# PSAP (Prosaposin) in Macaca mulatta [F7F380]

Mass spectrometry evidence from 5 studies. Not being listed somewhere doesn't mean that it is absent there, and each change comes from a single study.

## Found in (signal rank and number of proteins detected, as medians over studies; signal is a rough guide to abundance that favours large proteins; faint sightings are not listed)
• cerebrospinal fluid; no. 26 of 750 (1 study)
• supramarginal gyrus; no. 100 of 6200 (1 study)
• stomach; no. 130 of 6600 (1 study)
• kidney; no. 120 of 5900 (1 study)
• seminal plasma; no. 73 of 1600 (1 study)
• skin of back; no. 200 of 5300 (1 study)
• facial skin; no. 190 of 3400 (1 study)
• femoral artery; no. 210 of 3500 (1 study)
• heart; no. 220 of 3300 (1 study)
• liver; no. 280 of 4900 (1 study)
• aqueous humor; no. 66 of 170 (1 study)
• skeletal muscle; no. 490 of 2000 (1 study)
• femoral vein; no. 630 of 3300 (1 study)

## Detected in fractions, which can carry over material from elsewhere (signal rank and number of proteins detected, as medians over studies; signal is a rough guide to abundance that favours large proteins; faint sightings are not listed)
• amniotic fluid, depleted of abundant proteins; no. 140 of 1300 (1 study)

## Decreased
• rejection ongoing vs surviving non-rejected graft, in aqueous humor of rhesus macaques with porcine corneal xenografts: 2.1-fold (n=5)
• graft rejection vs surviving non-rejected graft, in aqueous humor of rhesus macaques with porcine corneal xenografts: 3.7-fold (n=5)